== Saccharomyces cerevisiae GTP-binding protein YPT52 (YPT52) ==

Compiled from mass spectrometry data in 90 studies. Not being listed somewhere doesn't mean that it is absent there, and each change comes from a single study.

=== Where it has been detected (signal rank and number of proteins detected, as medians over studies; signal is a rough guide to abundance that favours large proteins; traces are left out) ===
• cultured cells | #810 of 3000 (78 studies, middle half 670 to 1000)
• colonies | #790 of 2500 (1 study)
• meiotic cells | #1000 of 2600 (1 study)

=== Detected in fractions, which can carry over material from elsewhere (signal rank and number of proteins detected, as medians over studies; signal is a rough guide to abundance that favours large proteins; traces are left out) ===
• cultured cells, vacuolar membrane | #330 of 2600 (1 study)
• cultured cells, nucleus | #380 of 3300 (1 study)
• cultured cells, carbonate-washed membranes | #450 of 2900 (1 study)
• cultured cells, mitochondria | #510 of 3000 (3 studies, 490 to 750)
• cultured cells, 12,000 g pellet | #600 of 3600 (1 study)
• cultured cells, vacuoles | #500 of 2000 (2 studies, 450 to 560)
• cultured cells, 6,000 g pellet | #720 of 4000 (1 study)
• cultured cells, ER membranes, Rtn1 immunoisolation | #460 of 1600 (1 study)
• cultured cells, ER membranes, Elo3 immunoisolation | #520 of 2100 (1 study)
• cultured cells, 24,000 g pellet | #690 of 3400 (1 study)
• cultured cells, 1,000 g pellet | #870 of 3900 (1 study)
• cultured cells, insoluble fraction | #780 of 3000 (2 studies, 600 to 960)
• cultured cells, 3,000 g pellet | #900 of 3900 (1 study)
• cultured cells, crude membranes | #940 of 3500 (1 study)

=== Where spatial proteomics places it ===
• cytosol (UniProt gives cell membrane and endoplasmic reticulum) | yeast cells

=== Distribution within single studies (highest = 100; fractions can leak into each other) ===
• fractions of cultured cells: ER membranes, Rtn1 immunoisolation 100, carbonate-washed membranes 67, crude membranes 33, whole 32
• fractions of cultured cells: 6,000 g pellet 100, 12,000 g pellet 93, 3,000 g pellet 87, 1,000 g pellet 84, down to 78,000 g pellet 26

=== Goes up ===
• nitrogen limitation (C/N 30) vs carbon limitation — Saccharomyces cerevisiae chemostat cultures at dilution rate 0.2 per hour — 3.7x (n=2)
• nitrogen limitation (C/N 50) vs carbon limitation — Saccharomyces cerevisiae chemostat cultures at dilution rate 0.2 per hour — 8.7x (n=2)
• nitrogen limitation (C/N 115) vs carbon limitation — Saccharomyces cerevisiae chemostat cultures at dilution rate 0.2 per hour — 6.1x (n=2)
• Zeocin vs untreated, in wild-type cells — chromatin fraction of alpha-factor G1-arrested Saccharomyces cerevisiae cells — 1.4x (n=3)
• 2 h glycerol at 37°C vs glucose, wild type — Saccharomyces cerevisiae BY4741 cells — 1.7x (n=4)
• 37 °C vs 23 °C in wild type — mitochondria isolated from Saccharomyces cerevisiae YPH499 cells — 1.8x (n=4)

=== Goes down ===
• npy1 deletion vs wild type — BY4742 yeast cells grown in YPD medium — 1.5x (n=3)

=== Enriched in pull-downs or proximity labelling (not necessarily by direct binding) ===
• His-Hsc82 pull-down vs untagged strain pull-down — cobalt-affinity pull-downs from UV-irradiated Saccharomyces cerevisiae W303 cells — quantified only in His-Hsc82 WT (n=3)

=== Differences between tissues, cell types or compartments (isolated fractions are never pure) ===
• Elo3-isolated ER membranes vs whole cell lysate — Saccharomyces cerevisiae cells expressing Elo3 bait grown in SCD complete medium — 2.9x higher (n=3)
• Rtn1-isolated ER membranes vs whole cell lysate — Saccharomyces cerevisiae cells expressing Rtn1 bait grown in SCD complete medium — 3.1x higher (n=3)

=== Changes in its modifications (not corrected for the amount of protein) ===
• S142 phosphorylation (P36018): starvation vs exponential growth — Saccharomyces cerevisiae BY4741 cells — 2.2x higher (n=2)
• T138 phosphorylation (P36018): starvation vs exponential growth — Saccharomyces cerevisiae BY4741 cells — 7.6x higher (n=2)